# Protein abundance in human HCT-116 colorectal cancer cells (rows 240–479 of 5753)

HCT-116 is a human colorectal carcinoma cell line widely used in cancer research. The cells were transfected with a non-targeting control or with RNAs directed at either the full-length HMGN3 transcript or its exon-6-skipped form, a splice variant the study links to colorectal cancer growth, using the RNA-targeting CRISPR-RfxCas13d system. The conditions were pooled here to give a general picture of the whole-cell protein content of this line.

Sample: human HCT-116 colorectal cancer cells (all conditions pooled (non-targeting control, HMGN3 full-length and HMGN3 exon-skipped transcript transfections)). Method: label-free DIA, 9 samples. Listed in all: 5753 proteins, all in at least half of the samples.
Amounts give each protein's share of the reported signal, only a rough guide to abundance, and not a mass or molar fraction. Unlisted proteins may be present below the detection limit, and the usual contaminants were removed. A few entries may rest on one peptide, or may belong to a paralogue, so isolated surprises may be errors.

• RAD23B, UV excision repair protein RAD23 homolog B; 0.072%
• YWHAE, 14-3-3 protein epsilon; 0.072%
• KPNA2, Importin subunit alpha-1; 0.071%
• RSL1D1, Ribosomal L1 domain-containing protein 1; 0.071%
• PFDN2, Prefoldin subunit 2; 0.071%
• THRAP3, Thyroid hormone receptor-associated protein 3; 0.07%
• VCP, Transitional endoplasmic reticulum ATPase; 0.07%
• EIF2S1, Eukaryotic translation initiation factor 2 subunit 1; 0.07%
• CPNE3, Copine-3; 0.069%
• SNRPA1, U2 small nuclear ribonucleoprotein A'; 0.069%
• CFL1, Cofilin-1; 0.069%
• RPL38, Large ribosomal subunit protein eL38; 0.068%
• PLIN3, Perilipin-3; 0.068%
• S100A4, Protein S100-A4; 0.068%
• PPP2R1A, Serine/threonine-protein phosphatase 2A 65 kDa regulatory subunit A alpha isoform; 0.068%
• EEF1B2, Elongation factor 1-beta; 0.067%
• ANP32B, Acidic leucine-rich nuclear phosphoprotein 32 family member B; 0.067%
• MTHFD1, C-1-tetrahydrofolate synthase, cytoplasmic; 0.066%
• RANBP1, Ran-specific GTPase-activating protein; 0.066%
• ACTN4, Alpha-actinin-4; 0.066%
• ATP5MG, ATP synthase F(0) complex subunit g, mitochondrial; 0.066%
• PRDX2, Peroxiredoxin-2; 0.066%
• HAS1, Hyaluronan synthase 1; 0.066%
• RUVBL2, RuvB-like 2; 0.065%
• VAT1, Synaptic vesicle membrane protein VAT-1 homolog; 0.065%
• SNRNP70, U1 small nuclear ribonucleoprotein 70 kDa; 0.064%
• PGAM1, Phosphoglycerate mutase 1; 0.064%
• RPL22L1, Ribosomal protein eL22-like; 0.064%
• CALU, Calumenin; 0.064%
• ILF2, Interleukin enhancer-binding factor 2; 0.064%
• TMX1, Thioredoxin-related transmembrane protein 1; 0.063%
• NACA; 0.063%
• RPN1, Dolichyl-diphosphooligosaccharide--protein glycosyltransferase subunit 1; 0.063%
• PGD, 6-phosphogluconate dehydrogenase, decarboxylating; 0.063%
• EIF3A, Eukaryotic translation initiation factor 3 subunit A; 0.063%
• ANXA3, Annexin A3; 0.062%
• NME1, Nucleoside diphosphate kinase A; 0.062%
• VAPA, Vesicle-associated membrane protein-associated protein A; 0.062%
• HLA-C, HLA class I histocompatibility antigen, C alpha chain; 0.062%
• PEBP1, Phosphatidylethanolamine-binding protein 1; 0.062%
• EIF3E, Eukaryotic translation initiation factor 3 subunit E; 0.061%
• WDR11, WD repeat-containing protein 11; 0.061%
• VDAC1, Non-selective voltage-gated ion channel VDAC1; 0.061%
• NUP210L, Nuclear pore membrane glycoprotein 210-like; 0.06%
• MTAP, S-methyl-5'-thioadenosine phosphorylase; 0.06%
• AHSA1, Activator of 90 kDa heat shock protein ATPase homolog 1; 0.06%
• PTGES3, Prostaglandin E synthase 3; 0.06%
• SYNCRIP, Heterogeneous nuclear ribonucleoprotein Q; 0.06%
• MYH9, Myosin-9; 0.059%
• KPNB1, Importin subunit beta-1; 0.059%
• RPL36, Large ribosomal subunit protein eL36; 0.059%
• TAF15, TATA-binding protein-associated factor 2N; 0.059%
• RPL13A, Large ribosomal subunit protein uL13; 0.059%
• DBN1, Drebrin; 0.058%
• H3-7, Histone H3-7; 0.058%
• FLNA, Filamin-A; 0.058%
• DHX15, ATP-dependent RNA helicase DHX15; 0.058%
• PDIA6, Protein disulfide-isomerase A6; 0.058%
• DARS1, Aspartate--tRNA ligase, cytoplasmic; 0.058%
• ATP5ME, ATP synthase F(0) complex subunit e, mitochondrial; 0.058%
• PRKDC, DNA-dependent protein kinase catalytic subunit; 0.058%
• PTMS, Parathymosin; 0.057%
• YWHAB, 14-3-3 protein beta/alpha; 0.057%
• SRSF7, Serine/arginine-rich splicing factor 7; 0.057%
• SEC61B, Protein transport protein Sec61 subunit beta; 0.057%
• DDX21, Nucleolar RNA helicase 2; 0.057%
• FKBP4, Peptidyl-prolyl cis-trans isomerase FKBP4; 0.057%
• SLC16A3, Monocarboxylate transporter 4; 0.057%
• LMNB2, Lamin-B2; 0.057%
• SNU13, NHP2-like protein 1; 0.057%
• ATP5F1C, ATP synthase F(1) complex subunit gamma, mitochondrial; 0.057%
• MAP3K19, Mitogen-activated protein kinase kinase kinase 19; 0.056%
• MCM5, DNA replication licensing factor MCM5; 0.056%
• PARK7, Parkinson disease protein 7; 0.056%
• PIAS4, E3 SUMO-protein ligase PIAS4; 0.056%
• SRP9, Signal recognition particle 9 kDa protein; 0.056%
• RBM25, RNA-binding protein 25; 0.055%
• ELAVL1, ELAV-like protein 1; 0.055%
• ACLY, ATP-citrate synthase; 0.055%
• RPS16, Small ribosomal subunit protein uS9; 0.055%
• TBCA, Tubulin-specific chaperone A; 0.055%
• EPRS1, Bifunctional glutamate/proline--tRNA ligase; 0.055%
• RCC1, Regulator of chromosome condensation; 0.054%
• GART, Trifunctional purine biosynthetic protein adenosine-3; 0.054%
• RBMX, RNA-binding motif protein, X chromosome; 0.054%
• CYC1, Cytochrome c1, heme protein, mitochondrial; 0.054%
• RNPS1, RNA-binding protein with serine-rich domain 1; 0.054%
• MSN, Moesin; 0.054%
• U2AF1, Splicing factor U2AF 35 kDa subunit; 0.054%
• SLC3A2, Amino acid transporter heavy chain SLC3A2; 0.053%
• SRRM2, Serine/arginine repetitive matrix protein 2; 0.053%
• XRCC5, X-ray repair cross-complementing protein 5; 0.053%
• SSRP1, FACT complex subunit SSRP1; 0.053%
• SFXN1, Sideroflexin-1; 0.053%
• RPL18A, Large ribosomal subunit protein eL20; 0.053%
• PSMC1, 26S proteasome regulatory subunit 4; 0.053%
• HADHB, Trifunctional enzyme subunit beta, mitochondrial; 0.052%
• API5, Apoptosis inhibitor 5; 0.052%
• GTPBP4, GTP-binding protein 4; 0.052%
• G3BP1, Ras GTPase-activating protein-binding protein 1; 0.052%
• RPL21, Large ribosomal subunit protein eL21; 0.052%
• WDR1, WD repeat-containing protein 1; 0.052%
• TXNDC12, Thioredoxin domain-containing protein 12; 0.052%
• EIF3D, Eukaryotic translation initiation factor 3 subunit D; 0.052%
• ATP5PO, ATP synthase peripheral stalk subunit OSCP, mitochondrial; 0.052%
• HDGF, Hepatoma-derived growth factor; 0.052%
• LASP1, LIM and SH3 domain protein 1; 0.051%
• UQCRC1, Cytochrome b-c1 complex subunit 1, mitochondrial; 0.051%
• HNRNPA3, Heterogeneous nuclear ribonucleoprotein A3; 0.051%
• PRKCSH, Glucosidase 2 subunit beta; 0.051%
• YWHAH, 14-3-3 protein eta; 0.05%
• UBE2V2, Ubiquitin-conjugating enzyme E2 variant 2; 0.05%
• HSD17B10, 3-hydroxyacyl-CoA dehydrogenase type-2; 0.05%
• FKBP2, Peptidyl-prolyl cis-trans isomerase FKBP2; 0.05%
• HMGA2, High mobility group protein HMGI-C; 0.05%
• EEF1A2, Elongation factor 1-alpha 2; 0.05%
• MDH1, Malate dehydrogenase, cytoplasmic; 0.05%
• ATP1A1, Sodium/potassium-transporting ATPase subunit alpha-1; 0.05%
• PSME3, Proteasome activator complex subunit 3; 0.049%
• SUB1, Activated RNA polymerase II transcriptional coactivator p15; 0.049%
• SF3B1, Splicing factor 3B subunit 1; 0.049%
• RAB5C, Ras-related protein Rab-5C; 0.049%
• NPM3, Nucleoplasmin-3; 0.049%
• TPM4, Tropomyosin alpha-4 chain; 0.049%
• SNRPD2, Small nuclear ribonucleoprotein Sm D2; 0.048%
• RPL26, Large ribosomal subunit protein uL24; 0.048%
• RPS10, Small ribosomal subunit protein eS10; 0.048%
• TFRC, Transferrin receptor protein 1; 0.048%
• RARS1, Arginine--tRNA ligase, cytoplasmic; 0.048%
• TXNDC5, Thioredoxin domain-containing protein 5; 0.048%
• PRDX5, Peroxiredoxin-5, mitochondrial; 0.048%
• DLST, Dihydrolipoyllysine-residue succinyltransferase component of 2-oxoglutarate dehydrogenase complex, mitochondrial; 0.048%
• UBE2D3, Ubiquitin-conjugating enzyme E2 D3; 0.047%
• PHGDH, D-3-phosphoglycerate dehydrogenase; 0.047%
• BUB3, Mitotic checkpoint protein BUB3; 0.047%
• ARPC5, Actin-related protein 2/3 complex subunit 5; 0.047%
• PGRMC1, Membrane-associated progesterone receptor component 1; 0.047%
• UBE2V1, Ubiquitin-conjugating enzyme E2 variant 1; 0.047%
• MCM3, DNA replication licensing factor MCM3; 0.047%
• HMGN2, Non-histone chromosomal protein HMG-17; 0.046%
• EIF5A, Eukaryotic translation initiation factor 5A-1; 0.046%
• MCM6, DNA replication licensing factor MCM6; 0.046%
• TPM3, Tropomyosin alpha-3 chain; 0.046%
• HMGB2, High mobility group protein B2; 0.046%
• ACAT1, Acetyl-CoA acetyltransferase, mitochondrial; 0.046%
• ATP2A2, Sarcoplasmic/endoplasmic reticulum calcium ATPase 2; 0.046%
• SLC9A3R1; 0.046%
• SEPTIN9, Septin-9; 0.045%
• HYOU1, Hypoxia up-regulated protein 1; 0.045%
• NDRG1, Protein NDRG1; 0.045%
• APEX1, DNA repair nuclease/redox regulator APEX1; 0.045%
• NEDD8, Ubiquitin-like protein NEDD8; 0.045%
• TMED9, Transmembrane emp24 domain-containing protein 9; 0.044%
• Tax_Id=9606; 0.044%
• NONO, Non-POU domain-containing octamer-binding protein; 0.044%
• DDOST, Dolichyl-diphosphooligosaccharide--protein glycosyltransferase 48 kDa subunit; 0.044%
• SRP14, Signal recognition particle 14 kDa protein; 0.044%
• CAPZA1, F-actin-capping protein subunit alpha-1; 0.044%
• TMEM33, Transmembrane protein 33; 0.044%
• PCMT1, Protein-L-isoaspartate(D-aspartate) O-methyltransferase; 0.044%
• SRSF1, Serine/arginine-rich splicing factor 1; 0.044%
• CSTF2, Cleavage stimulation factor subunit 2; 0.044%
• PLP2, Proteolipid protein 2; 0.044%
• PAFAH1B3, Platelet-activating factor acetylhydrolase IB subunit alpha1; 0.044%
• MACROH2A1, Core histone macro-H2A.1; 0.043%
• TXNDC17, Thioredoxin domain-containing protein 17; 0.043%
• ADH5, Alcohol dehydrogenase class-3; 0.043%
• SF3B3, Splicing factor 3B subunit 3; 0.043%
• DNAJB1, DnaJ homolog subfamily B member 1; 0.043%
• SND1, Staphylococcal nuclease domain-containing protein 1; 0.043%
• RUVBL1, RuvB-like 1; 0.043%
• HNRNPR, Heterogeneous nuclear ribonucleoprotein R; 0.043%
• G6PD, Glucose-6-phosphate 1-dehydrogenase; 0.043%
• COX6C, Cytochrome c oxidase subunit 6C; 0.043%
• ACP1, Low molecular weight phosphotyrosine protein phosphatase; 0.043%
• CAPRIN1, Caprin-1; 0.042%
• PAFAH1B2, Platelet-activating factor acetylhydrolase IB subunit alpha2; 0.042%
• MVD, Diphosphomevalonate decarboxylase; 0.042%
• ALDOC, Fructose-bisphosphate aldolase C; 0.042%
• CBX3, Chromobox protein homolog 3; 0.042%
• PDCD6IP, Programmed cell death 6-interacting protein; 0.042%
• IDH3A, Isocitrate dehydrogenase [NAD] subunit alpha, mitochondrial; 0.042%
• MAP4, Microtubule-associated protein 4; 0.042%
• EIF5B, Eukaryotic translation initiation factor 5B; 0.042%
• RAB14, Ras-related protein Rab-14; 0.042%
• OCIAD1, OCIA domain-containing protein 1; 0.042%
• CDV3, Protein CDV3 homolog; 0.041%
• RCC2, Protein RCC2; 0.041%
• CCAR2, Cell cycle and apoptosis regulator protein 2; 0.041%
• ARPC3, Actin-related protein 2/3 complex subunit 3; 0.041%
• OLA1, Obg-like ATPase 1; 0.041%
• SRSF2, Serine/arginine-rich splicing factor 2; 0.041%
• IMMT, MICOS complex subunit MIC60; 0.041%
• DHCR7, 7-dehydrocholesterol reductase; 0.041%
• PSMA4, Proteasome subunit alpha type-4; 0.041%
• KARS1, Lysine--tRNA ligase; 0.041%
• HSPA4, Heat shock 70 kDa protein 4; 0.041%
• GRSF1, G-rich sequence factor 1; 0.041%
• BTF3, Transcription factor BTF3; 0.041%
• RRS1, Ribosome biogenesis regulatory protein homolog; 0.04%
• ITPRID2, Protein ITPRID2; 0.04%
• ERP29, Endoplasmic reticulum resident protein 29; 0.04%
• DLAT, Dihydrolipoyllysine-residue acetyltransferase component of pyruvate dehydrogenase complex, mitochondrial; 0.04%
• SF3B6, Splicing factor 3B subunit 6; 0.04%
• PFN2, Profilin-2; 0.04%
• UBE2I, SUMO-conjugating enzyme UBC9; 0.04%
• CDK1, Cyclin-dependent kinase 1; 0.039%
• COPB2, Coatomer subunit beta'; 0.039%
• HMGN4, High mobility group nucleosome-binding domain-containing protein 4; 0.039%
• MARCKSL1, MARCKS-related protein; 0.039%
• CDC42, Cell division control protein 42 homolog; 0.039%
• ATP5PF, ATP synthase peripheral stalk subunit F6, mitochondrial; 0.039%
• PALLD, Palladin; 0.039%
• JPT2, Jupiter microtubule associated homolog 2; 0.039%
• VARS1, Valine--tRNA ligase; 0.039%
• FLNB, Filamin-B; 0.039%
• Anionic; 0.038%
• EIF4H, Eukaryotic translation initiation factor 4H; 0.038%
• C1orf167, Uncharacterized protein C1orf167; 0.038%
• GOT2, Aspartate aminotransferase, mitochondrial; 0.038%
• ARPC4, Actin-related protein 2/3 complex subunit 4; 0.038%
• IGF2BP3, Insulin-like growth factor 2 mRNA-binding protein 3; 0.038%
• PAFAH1B1, Platelet-activating factor acetylhydrolase IB subunit beta; 0.038%
• CD44, CD44 antigen; 0.038%
• ADRM1, Proteasomal ubiquitin receptor ADRM1; 0.038%
• CAP1, Adenylyl cyclase-associated protein 1; 0.038%
• PFKP, ATP-dependent 6-phosphofructokinase, platelet type; 0.038%
• SNRPF, Small nuclear ribonucleoprotein F; 0.038%
• SNX3, Sorting nexin-3; 0.037%
• BZW1, eIF5-mimic protein 2; 0.037%
• NME2, Nucleoside diphosphate kinase B; 0.037%
• NOP58, Nucleolar protein 58; 0.037%
• PSMD2, 26S proteasome non-ATPase regulatory subunit 2; 0.037%
• ETFA, Electron transfer flavoprotein subunit alpha, mitochondrial; 0.037%
• SF3B2, Splicing factor 3B subunit 2; 0.037%
• EIF3B, Eukaryotic translation initiation factor 3 subunit B; 0.037%
• PSMC2, 26S proteasome regulatory subunit 7; 0.037%
• DDX17, Probable ATP-dependent RNA helicase DDX17; 0.037%
• FAM3C, Protein FAM3C; 0.037%
• PGAM5, Serine/threonine-protein phosphatase PGAM5, mitochondrial; 0.037%